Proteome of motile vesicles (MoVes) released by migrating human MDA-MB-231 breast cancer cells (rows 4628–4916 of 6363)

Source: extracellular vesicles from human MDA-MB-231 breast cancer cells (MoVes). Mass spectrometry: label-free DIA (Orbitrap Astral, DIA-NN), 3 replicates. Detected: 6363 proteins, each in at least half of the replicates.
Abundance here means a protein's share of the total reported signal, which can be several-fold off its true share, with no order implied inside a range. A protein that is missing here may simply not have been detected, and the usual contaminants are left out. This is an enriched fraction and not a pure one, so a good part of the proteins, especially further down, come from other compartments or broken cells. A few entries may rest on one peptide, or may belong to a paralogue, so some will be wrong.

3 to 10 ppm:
Alpha- and gamma-adaptin-binding protein p34 (AAGAB): annotated in: cytoplasm and cytosol
Phospholipid-transporting ATPase ABCA3 (ABCA3): annotated in: endosome and multivesicular body membrane
ATP-binding cassette sub-family C member 10 (ABCC10): annotated in: cell membrane and basolateral cell membrane
Acyl-CoA dehydrogenase family member 10 (ACAD10)
Acyl-CoA dehydrogenase family member 11 (ACAD11): annotated in: peroxisome and mitochondrion
Arf-GAP with coiled-coil, ANK repeat and PH domain-containing protein 2 (ACAP2): annotated in: cell membrane and endosome membrane
Acyl-CoA-binding domain-containing protein 6 (ACBD6): annotated in: cytoplasm and nucleus
Apoptotic chromatin condensation inducer in the nucleus (ACIN1): annotated in: nucleus and nucleoplasm
Tartrate-resistant acid phosphatase type 5 (ACP5): annotated in: lysosome
Acetyl-coenzyme A synthetase, cytoplasmic (ACSS2): annotated in: cytoplasm and cytosol
Uncharacterized aarF domain-containing protein kinase 5 (ADCK5): annotated in: membrane
Adenylate cyclase type 6 (ADCY6): annotated in: cell membrane and cell projection
Adhesion G protein-coupled receptor A3 (ADGRA3): annotated in: membrane
Adhesion G-protein coupled receptor G1 (ADGRG1): annotated in: cell membrane and secreted
Actin filament-associated protein 1 (AFAP1): annotated in: cytoplasm and cytoskeleton
Arf-GAP domain and FG repeat-containing protein 1 (AGFG1): annotated in: nucleus and cytoplasmic vesicle
Protein ELYS (AHCTF1): annotated in: cytoplasm and nucleus
Transcription factor Gibbin (AHDC1): annotated in: nucleus and chromosome
A-kinase anchor protein 13 (AKAP13): annotated in: cytoplasm and cytosol
Amphoterin-induced protein 2 (AMIGO2): annotated in: cell membrane and nucleus
Anaphase-promoting complex subunit 4 (ANAPC4): annotated in: nucleus
Angiopoietin-related protein 2 (ANGPTL2): annotated in: secreted
Ankyrin repeat and IBR domain-containing protein 1 (ANKIB1)
Ankyrin repeat domain-containing protein 13D (ANKRD13D): annotated in: cell membrane and late endosome
Ankyrin repeat domain-containing protein 33B (ANKRD33B)
Anoctamin-8 (ANO8): annotated in: cell membrane
Anosmin-1 (ANOS1): annotated in: cell membrane and secreted
Brefeldin A-inhibited guanine nucleotide-exchange protein 1 (ARFGEF1): annotated in: cytoplasm and perinuclear region
Armadillo repeat-containing protein 1 (ARMC1): annotated in: cytoplasm and mitochondrion
Beta-arrestin-1 (ARRB1): annotated in: cytoplasm and nucleus
Argininosuccinate lyase (ASL)
Ubiquitin-like protein ATG12 (ATG12): annotated in: cytoplasm and preautophagosomal structure membrane
Serine-protein kinase ATM (ATM): annotated in: nucleus and cytoplasmic vesicle
Zinc-alpha-2-glycoprotein (AZGP1): annotated in: secreted
UDP-GalNAc:beta-1,3-N-acetylgalactosaminyltransferase 2 (B3GALNT2): annotated in: Golgi and endoplasmic reticulum
Beta-1,4-galactosyltransferase 6 (B4GALT6): annotated in: Golgi
Biogenesis of lysosome-related organelles complex 1 subunit 1 (BLOC1S1): annotated in: mitochondrion and cytoplasm
BMP-2-inducible protein kinase (BMP2K): annotated in: nucleus
Integrator complex assembly factor BRAT1 (BRAT1): annotated in: nucleus and cytoplasm
Protein C10 (C12orf57): annotated in: cytoplasm
E3 ubiquitin-protein ligase CBL-B (CBLB): annotated in: cytoplasm
Collagen and calcium-binding EGF domain-containing protein 1 (CCBE1): annotated in: secreted
Girdin (CCDC88A): annotated in: cell membrane and cytoplasm
Cyclin-dependent kinase 11B (CDK11B): annotated in: cytoplasm and nucleus
Cyclin-dependent kinase 4 (CDK4): annotated in: cytoplasm and nucleus
Ceramide transfer protein (CERT1): annotated in: cytoplasm and Golgi
Cytosolic iron-sulfur assembly component 2B (CIAO2B): annotated in: nucleus and cytoplasm
H(+)/Cl(-) exchange transporter 5 (CLCN5): annotated in: Golgi and endosome membrane
Cap-specific mRNA (nucleoside-2'-O-)-methyltransferase 1 (CMTR1): annotated in: nucleus
COMM domain-containing protein 3 (COMMD3): annotated in: cytoplasm and nucleus
COMM domain-containing protein 7 (COMMD7): annotated in: cytoplasmic vesicle
Cartilage oligomeric matrix protein (COMP): annotated in: secreted and extracellular space
Protein cereblon (CRBN): annotated in: cytoplasm and nucleus
Casein kinase I isoform epsilon (CSNK1E): annotated in: cytoplasm and nucleus
Chondroitin sulfate proteoglycan 4 (CSPG4): annotated in: cell membrane and apical cell membrane
Cystatin-M (CST6): annotated in: secreted
Beta-catenin-like protein 1 (CTNNBL1): annotated in: nucleus and cytoplasm
Cytoplasmic tRNA 2-thiolation protein 1 (CTU1): annotated in: cytoplasm
Death-associated protein kinase 3 (DAPK3): annotated in: nucleus and pml body
Probable ATP-dependent RNA helicase DDX46 (DDX46): annotated in: nucleus and cajal body
Probable ATP-dependent RNA helicase DDX47 (DDX47): annotated in: nucleus and nucleolus
DENN domain-containing protein 1A (DENND1A): annotated in: cytoplasmic vesicle and clathrin-coated vesicle membrane
ATP-dependent DNA/RNA helicase DHX36 (DHX36): annotated in: nucleus and cytoplasm
Disco-interacting protein 2 homolog A (DIP2A): annotated in: cell membrane and mitochondrion
DnaJ homolog subfamily C member 25 (DNAJC25): annotated in: membrane
Deoxyribonuclease-1-like 1 (DNASE1L1): annotated in: endoplasmic reticulum
Dedicator of cytokinesis protein 2 (DOCK2): annotated in: endomembrane system and cytoplasm
Dysbindin (DTNBP1): annotated in: cytoplasm and cytoplasmic vesicle membrane
Probable E3 ubiquitin-protein ligase DTX2 (DTX2): annotated in: cytoplasm and nucleus
Dual specificity tyrosine-phosphorylation-regulated kinase 1A (DYRK1A): annotated in: nucleus
Enoyl-CoA hydratase domain-containing protein 3, mitochondrial (ECHDC3): annotated in: mitochondrion
EGF-containing fibulin-like extracellular matrix protein 1 (EFEMP1): annotated in: secreted and extracellular space
EF-hand domain-containing protein D1 (EFHD1): annotated in: mitochondrion
EH domain-containing protein 3 (EHD3): annotated in: recycling endosome membrane and cell membrane
Eukaryotic translation initiation factor 4 gamma 3 (EIF4G3)
Elongator complex protein 4 (ELP4): annotated in: cytoplasm and nucleus
Echinoderm microtubule-associated protein-like 3 (EML3): annotated in: cytoplasm and cytoskeleton
Protein enabled homolog (ENAH): annotated in: cytoplasm and cytoskeleton
Nucleoside diphosphate phosphatase ENTPD5 (ENTPD5): annotated in: endoplasmic reticulum and secreted
Ephrin type-B receptor 3 (EPHB3): annotated in: cell membrane and cell projection
RNA-binding protein EWS (EWSR1): annotated in: nucleus and cytoplasm
Protein FAM114A2 (FAM114A2)
Constitutive coactivator of peroxisome proliferator-activated receptor gamma (FAM120B): annotated in: nucleus
Protein FAM185A (FAM185A)
FAST kinase domain-containing protein 1, mitochondrial (FASTKD1): annotated in: mitochondrion
F-box/LRR-repeat protein 20 (FBXL20): annotated in: cytoplasm
Leucine-rich repeat transmembrane protein FLRT2 (FLRT2): annotated in: cell membrane and endoplasmic reticulum
Folliculin-interacting protein 1 (FNIP1): annotated in: lysosome and cytoplasm
Forkhead box protein K1 (FOXK1): annotated in: nucleus and cytoplasm
Follistatin (FST): annotated in: secreted and nucleus
Furin (FURIN): annotated in: Golgi and cell membrane
Tyrosine-protein kinase Fyn (FYN): annotated in: cytoplasm and nucleus
Frizzled-1 (FZD1): annotated in: cell membrane
N-acetylgalactosamine kinase (GALK2)
Guanidinoacetate N-methyltransferase (GAMT)
Glycerophosphodiester phosphodiesterase domain-containing protein 5 (GDPD5): annotated in: endomembrane system and cytoplasm
Nucleolar GTP-binding protein 2 (GNL2): annotated in: nucleus and nucleolus
General transcription factor II-I (GTF2I): annotated in: cytoplasm and nucleus
GTP-binding protein 4 (GTPBP4): annotated in: nucleus and nucleolus
PTB domain-containing engulfment adapter protein 1 (GULP1): annotated in: cytoplasm
Histone H2B type 2-K1 (H2BK1): annotated in: chromosome and nucleus
Histone acetyltransferase type B catalytic subunit (HAT1): annotated in: nucleus and mitochondrion
HBS1-like protein (HBS1L): annotated in: cytoplasm
HEAT repeat-containing protein 5A (HEATR5A)
E3 ISG15--protein ligase HERC5 (HERC5): annotated in: cytoplasm and perinuclear region
Protein HEXIM1 (HEXIM1): annotated in: nucleus and cytoplasm
3-hydroxy-3-methylglutaryl-coenzyme A reductase (HMGCR): annotated in: endoplasmic reticulum and peroxisome
Heme oxygenase 1 (HMOX1): annotated in: endoplasmic reticulum
Histamine N-methyltransferase (HNMT): annotated in: cytoplasm
Heterogeneous nuclear ribonucleoprotein U-like protein 1 (HNRNPUL1): annotated in: nucleus
Intercellular adhesion molecule 4 (ICAM4): annotated in: cell membrane and secreted
Protein-S-isoprenylcysteine O-methyltransferase (ICMT): annotated in: endoplasmic reticulum
Insulin-like growth factor 2 mRNA-binding protein 3 (IGF2BP3): annotated in: nucleus and cytoplasm
Insulin-like growth factor-binding protein 4 (IGFBP4): annotated in: secreted
Immunoglobulin superfamily member 8 (IGSF8): annotated in: cell membrane
Indian hedgehog protein (IHH): annotated in: cell membrane and endoplasmic reticulum
Interleukin-17 receptor A (IL17RA): annotated in: cell membrane and secreted
Interleukin-6 (IL6): annotated in: secreted
Mitochondrial inner membrane protease subunit 2 (IMMP2L): annotated in: mitochondrion
Inhibin beta A chain (INHBA): annotated in: secreted
Immunoglobulin J chain (JCHAIN): annotated in: secreted
Josephin-1 (JOSD1): annotated in: cell membrane and cytoplasm
Kinesin-associated protein 3 (KIFAP3)
Small kinetochore-associated protein (KNSTRN): annotated in: nucleus and chromosome
Lipoyl synthase, mitochondrial (LIAS): annotated in: mitochondrion
Lipoyl amidotransferase LIPT1, mitochondrial (LIPT1): annotated in: mitochondrion
LIX1-like protein (LIX1L)
Lysophospholipid acyltransferase LPCAT4 (LPCAT4): annotated in: endoplasmic reticulum
Protein LTV1 homolog (LTV1): annotated in: cytoplasm
Putative RNA-binding protein Luc7-like 2 (LUC7L2): annotated in: nucleus and nucleoplasm
Lumican (LUM): annotated in: secreted and extracellular space
Protein LZIC (LZIC)
Dual specificity mitogen-activated protein kinase kinase 4 (MAP2K4): annotated in: cytoplasm and nucleus
Mitogen-activated protein kinase kinase kinase kinase 5 (MAP4K5): annotated in: cytoplasm
E3 ubiquitin-protein ligase MARCHF3 (MARCHF3): annotated in: cytoplasmic vesicle membrane and early endosome membrane
Membrane-bound glycerophospholipid O-acyltransferase 1 (MBOAT1): annotated in: endoplasmic reticulum
Mucolipin-2 (MCOLN2): annotated in: cell membrane and late endosome membrane
Major facilitator superfamily domain-containing protein 3 (MFSD3): annotated in: membrane
Misshapen-like kinase 1 (MINK1): annotated in: cytoplasm and postsynaptic density
GATOR2 complex protein MIOS (MIOS): annotated in: lysosome
Mixed lineage kinase domain-like protein (MLKL): annotated in: cytoplasm and cell membrane
Large ribosomal subunit protein mL54 (MRPL54): annotated in: mitochondrion
Metastasis-associated protein MTA2 (MTA2): annotated in: nucleus
Phosphatidylinositol-3,5-bisphosphate 3-phosphatase MTMR3 (MTMR3): annotated in: cytoplasm and cytosol
E3 ubiquitin-protein ligase MYCBP2 (MYCBP2): annotated in: nucleus and cell projection
N-alpha-acetyltransferase 20 (NAA20): annotated in: cytoplasm and nucleus
N-alpha-acetyltransferase 30 (NAA30): annotated in: cytoplasm and nucleus
Condensin-2 complex subunit G2 (NCAPG2): annotated in: nucleus
Tumor necrosis factor receptor superfamily member 16 (NGFR): annotated in: cell membrane and cytoplasm
RNA-binding protein NOB1 (NOB1): annotated in: nucleus
Nucleolar protein 11 (NOL11): annotated in: nucleus and nucleolus
Polynucleotide 5'-hydroxyl-kinase NOL9 (NOL9): annotated in: nucleus and nucleolus
28S rRNA (cytosine(4447)-C(5))-methyltransferase (NOP2): annotated in: nucleus and nucleolus
Nuclear receptor 2C2-associated protein (NR2C2AP): annotated in: nucleus
5'-nucleotidase domain-containing protein 1 (NT5DC1)
Nucleoporin Nup43 (NUP43): annotated in: chromosome and centromere
Nuclear pore glycoprotein p62 (NUP62): annotated in: nucleus and nuclear pore complex
ADP-ribose glycohydrolase OARD1 (OARD1): annotated in: nucleus and nucleoplasm
Overexpressed in colon carcinoma 1 protein (OCC1)
Origin recognition complex subunit 3 (ORC3): annotated in: nucleus and chromosome
Origin recognition complex subunit 4 (ORC4): annotated in: nucleus
Poly(A) polymerase alpha (PAPOLA): annotated in: cytoplasm and nucleus
Protocadherin beta-13 (PCDHB13): annotated in: cell membrane
Protocadherin gamma-B2 (PCDHGB2): annotated in: cell membrane
Pericentriolar material 1 protein (PCM1): annotated in: cytoplasm and cytoskeleton
Programmed cell death 1 ligand 2 (PDCD1LG2): annotated in: secreted and endomembrane system
Peroxisomal membrane protein PEX13 (PEX13): annotated in: peroxisome
Phosphorylase b kinase regulatory subunit alpha, skeletal muscle isoform (PHKA1): annotated in: cell membrane
Protein PHTF2 (PHTF2): annotated in: membrane
GPI alpha-1,2-mannosyltransferase 3 (PIGB): annotated in: endoplasmic reticulum
Phosphatidylinositol N-acetylglucosaminyltransferase subunit H (PIGH): annotated in: cytoplasm
Phosphatidylinositol 4-phosphate 5-kinase type-1 gamma (PIP5K1C): annotated in: cell membrane and endomembrane system
Polycystin-2 (PKD2): annotated in: cell projection and cilium membrane
Plakophilin-1 (PKP1): annotated in: cell junction and desmosome
Pleckstrin homology domain-containing family A member 6 (PLEKHA6)
Pleckstrin homology domain-containing family O member 2 (PLEKHO2)
Pleiotropic regulator 1 (PLRG1): annotated in: nucleus
Protein PML (PML): annotated in: nucleus and nucleoplasm
Bifunctional polynucleotide phosphatase/kinase (PNKP): annotated in: nucleus and chromosome
DNA-directed RNA polymerase II subunit RPB3 (POLR2C): annotated in: nucleus
DNA-directed RNA polymerases I, II, and III subunit RPABC3 (POLR2H): annotated in: nucleus and nucleolus
Peptidyl-prolyl cis-trans isomerase E (PPIE): annotated in: nucleus
Neurabin-2 (PPP1R9B): annotated in: cytoplasm and cytoskeleton
Serine/threonine-protein phosphatase 2A 56 kDa regulatory subunit beta isoform (PPP2R5B): annotated in: cytoplasm
Serine/threonine-protein kinase D3 (PRKD3): annotated in: cytoplasm and membrane
Peripherin (PRPH): annotated in: cytoplasm and cytoskeleton
Pumilio homolog 2 (PUM2): annotated in: cytoplasm and cytoplasmic granule
Transcriptional regulator QRICH1 (QRICH1): annotated in: nucleus and cytoplasm
Rab11 family-interacting protein 1 (RAB11FIP1): annotated in: recycling endosome and cytoplasmic vesicle
Ras-related protein Rab-31 (RAB31): annotated in: Golgi and early endosome
RNA-binding protein 14 (RBM14): annotated in: nucleus and nucleolus
RNA-binding protein 28 (RBM28): annotated in: nucleus and nucleolus
Replication factor C subunit 3 (RFC3): annotated in: nucleus
MHC class II regulatory factor RFX1 (RFX1): annotated in: nucleus
Mitochondrial Rho GTPase 1 (RHOT1): annotated in: mitochondrion
Rhophilin-2 (RHPN2): annotated in: cytoplasm and perinuclear region
Regulator of microtubule dynamics protein 2 (RMDN2): annotated in: membrane and cytoplasm
Ribonuclease H2 subunit A (RNASEH2A): annotated in: nucleus
Rho-related GTP-binding protein RhoE (RND3): annotated in: Golgi
RING finger protein 11 (RNF11): annotated in: early endosome and recycling endosome
E3 ubiquitin-protein ligase RNF31 (RNF31): annotated in: cytoplasm
Ribosomal protein uL30-like (RPL7L1)
Ribonucleoside-diphosphate reductase subunit M2 B (RRM2B): annotated in: cytoplasm and nucleus
Rhotekin (RTKN)
Protein S100-A6 (S100A6): annotated in: nucleus and cytoplasm
Protein Smaug homolog 2 (SAMD4B): annotated in: cytoplasm and nucleus
SR-related and CTD-associated factor 4 (SCAF4): annotated in: nucleus
Secernin-2 (SCRN2)
Syndecan-3 (SDC3): annotated in: cell membrane
SEC14-like protein 2 (SEC14L2): annotated in: cytoplasm and nucleus
Histone-lysine N-methyltransferase SETD7 (SETD7): annotated in: nucleus and chromosome
Seizure 6-like protein 2 (SEZ6L2): annotated in: cell membrane and endoplasmic reticulum
SH2 domain-containing adapter protein B (SHB): annotated in: cytoplasm and cell membrane
Superkiller complex protein 8 (SKIC8): annotated in: nucleus and cytoplasm
Solute carrier family 12 member 6 (SLC12A6): annotated in: cell membrane and basolateral cell membrane
Voltage-gated purine nucleotide uniporter SLC17A9 (SLC17A9): annotated in: cytoplasmic vesicle and secretory vesicle
Solute carrier family 25 member 35 (SLC25A35): annotated in: mitochondrion
Solute carrier family 26 member 6 (SLC26A6): annotated in: cell membrane and apical cell membrane
Proton myo-inositol cotransporter (SLC2A13): annotated in: cell membrane
Lysosomal amino acid transporter 1 homolog (SLC66A1): annotated in: lysosome
SWI/SNF-related matrix-associated actin-dependent regulator of chromatin subfamily A member 1 (SMARCA1): annotated in: nucleus and chromosome
Small integral membrane protein 10-like protein 1 (SMIM10L1)
Small integral membrane protein 26 (SMIM26): annotated in: mitochondrion
Synaptosomal-associated protein 47 (SNAP47): annotated in: endomembrane system and cytoplasm
NHP2-like protein 1 (SNU13): annotated in: nucleus and nucleolus
Sorting nexin-19 (SNX19): annotated in: early endosome membrane and cytoplasmic vesicle membrane
Sorting nexin-33 (SNX33): annotated in: cytoplasm and cytosol
Vinexin (SORBS3): annotated in: cell junction and cytoplasm
SPRY domain-containing protein 3 (SPRYD3)
SLIT-ROBO Rho GTPase-activating protein 1 (SRGAP1)
Signal recognition particle 19 kDa protein (SRP19): annotated in: cytoplasm and nucleus
SRSF protein kinase 2 (SRPK2): annotated in: cytoplasm and nucleus
Serrate RNA effector molecule homolog (SRRT): annotated in: nucleus and nucleoplasm
Serine/arginine-rich splicing factor 6 (SRSF6): annotated in: nucleus
Microtubule nucleation factor SSNA1 (SSNA1): annotated in: nucleus and cytoplasm
Signal-transducing adaptor protein 2 (STAP2): annotated in: cytoplasm
Serine/threonine-protein kinase 11-interacting protein (STK11IP): annotated in: cytoplasm
Stomatin-like protein 1 (STOML1): annotated in: membrane and late endosome membrane
Transcription elongation factor SPT6 (SUPT6H): annotated in: nucleus
Sushi domain-containing protein 6 (SUSD6): annotated in: membrane
Supervillin (SVIL): annotated in: cell membrane and cytoplasm
Rho GTPase-activating protein SYDE1 (SYDE1)
Transforming acidic coiled-coil-containing protein 1 (TACC1): annotated in: cytoplasm and nucleus
Tudor domain-containing protein 7 (TDRD7): annotated in: cytoplasm
Alpha-globin transcription factor CP2 (TFCP2): annotated in: nucleus
Tuftelin-interacting protein 11 (TFIP11): annotated in: cytoplasm and nucleus
THO complex subunit 6 (THOC6): annotated in: nucleus
THUMP domain-containing protein 1 (THUMPD1)
Toll-like receptor 6 (TLR6): annotated in: cell membrane and cytoplasmic vesicle
Transmembrane channel-like protein 6 (TMC6): annotated in: endoplasmic reticulum and Golgi
Transmembrane protein 168 (TMEM168): annotated in: nucleus
Transmembrane protein 184C (TMEM184C): annotated in: membrane
Transmembrane protein 200B (TMEM200B): annotated in: membrane
Transmembrane protein 268 (TMEM268): annotated in: cell membrane
Transmembrane protein 39A (TMEM39A): annotated in: endoplasmic reticulum
Target of Myb1 membrane trafficking protein (TOM1): annotated in: cytoplasm and endosome membrane
DNA topoisomerase 3-beta-1 (TOP3B)
Tumor protein p53-inducible protein 11 (TP53I11): annotated in: membrane
Quinone oxidoreductase PIG3 (TP53I3)
Tumor necrosis factor receptor type 1-associated DEATH domain protein (TRADD): annotated in: nucleus and cytoplasm
E3 ubiquitin-protein ligase TRIM13 (TRIM13): annotated in: endoplasmic reticulum
E3 ubiquitin-protein ligase TRIM21 (TRIM21): annotated in: cytoplasm and cytoplasmic vesicle
Thyroid receptor-interacting protein 6 (TRIP6): annotated in: cytoplasm and cytoskeleton
Transient receptor potential cation channel subfamily M member 4 (TRPM4): annotated in: cell membrane and endoplasmic reticulum
tRNA-splicing endonuclease subunit Sen34 (TSEN34): annotated in: nucleus and nucleolus
Tetratricopeptide repeat protein 38 (TTC38)
Alpha-tocopherol transfer protein-like (TTPAL)
Terminal uridylyltransferase 7 (TUT7): annotated in: cytoplasm
Ubiquitin-conjugating enzyme E2 D1 (UBE2D1): annotated in: cytoplasm
E3 ubiquitin-protein ligase UBR5 (UBR5): annotated in: nucleus and cytoplasm
Uridine-cytidine kinase-like 1 (UCKL1): annotated in: cytoplasm and nucleus
UL16-binding protein 3 (ULBP3): annotated in: cell membrane
Ubiquitin carboxyl-terminal hydrolase 31 (USP31)
Ubiquitin carboxyl-terminal hydrolase 46 (USP46): annotated in: cytoplasm
Vesicle-associated membrane protein 4 (VAMP4): annotated in: Golgi
Deubiquitinating protein VCPIP1 (VCPIP1): annotated in: nucleus and cytoplasm
Vacuolar protein sorting-associated protein 26B (VPS26B): annotated in: cytoplasm and membrane
WD repeat-containing protein 3 (WDR3): annotated in: nucleus and nucleolus
WD repeat-containing protein 35 (WDR35): annotated in: cytoplasm and cytoskeleton
Exportin-4 (XPO4): annotated in: cytoplasm and nucleus
5'-3' exoribonuclease 1 (XRN1): annotated in: cytoplasm
5'-3' exoribonuclease 2 (XRN2): annotated in: nucleus and nucleolus
Zinc finger CCCH domain-containing protein 15 (ZC3H15): annotated in: cytoplasm and nucleus
Palmitoyltransferase ZDHHC17 (ZDHHC17): annotated in: Golgi and cytoplasmic vesicle membrane
Lateral signaling target protein 2 homolog (ZFYVE28): annotated in: cytoplasm and cytosol
BUB3-interacting and GLEBS motif-containing protein ZNF207 (ZNF207): annotated in: nucleus and chromosome
Zinc finger protein 511 (ZNF511): annotated in: nucleus
NFX1-type zinc finger-containing protein 1 (ZNFX1): annotated in: mitochondrion and cytoplasm
Protein zyg-11 homolog B (ZYG11B): annotated in: cytoplasm